# Streptomyces coelicolor nadA, Quinolinate synthase [Q9F364]

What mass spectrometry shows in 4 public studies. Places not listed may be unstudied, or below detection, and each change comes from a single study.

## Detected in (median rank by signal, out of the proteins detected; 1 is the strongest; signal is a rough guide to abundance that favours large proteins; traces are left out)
cultured cells	#840 of 1800 (3 studies, 560 to 1200)

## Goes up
Streptomyces coelicolor colonies grown on SFM agar | strain 2H1A vs wild type | 2.3× (n=3)
Streptomyces coelicolor colonies grown on SFM agar | strain 2H1I vs wild type | 5.3× (n=3)
Streptomyces coelicolor colonies grown on SFM agar | strain 8H1B vs wild type | 1.6× (n=3)
Streptomyces coelicolor colonies grown on SFM agar | strain 9H1A vs wild type | 5× (n=3)
Streptomyces coelicolor colonies grown on SFM agar | strain 9H1B vs wild type | 1.6× (n=3)

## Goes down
mycelium of Streptomyces coelicolor M1152 from batch fermentations | 65 h vs 33 h after inoculation (after vs before phosphate depletion) | 1.8× (n=3)